# VIT_08s0058g00820 (Uncharacterized protein), Vitis vinifera

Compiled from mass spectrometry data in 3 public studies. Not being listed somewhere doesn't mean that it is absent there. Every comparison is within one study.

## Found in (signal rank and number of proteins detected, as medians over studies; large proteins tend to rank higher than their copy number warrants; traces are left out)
* berry skin — #400 of 1000 (1 study)
* berry skin (Vitis vinifera with Vitis berlandieri with Vitis riparia) — #440 of 1000 (1 study)
* berry skin (Vitis vinifera with Vitis labrusca) — #480 of 820 (1 study)
* leaf petiole (Vitis vinifera with Grapevine red blotch virus) — #1100 of 4000 (1 study)
* leaf petiole — #1100 of 3900 (1 study)
* berry mesocarp — #840 of 1400 (1 study)
* leaf — #1800 of 2900 (1 study)
* leaf (Vitis vinifera with Grapevine red blotch virus) — #2000 of 3000 (1 study)

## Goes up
* veraison vs pre-veraison [berry mesocarp of Niagara Rosada grapevine]: 1.8× (n=3)
* post-veraison vs pre-veraison [berry mesocarp of Niagara Rosada grapevine]: 1.9× (n=3)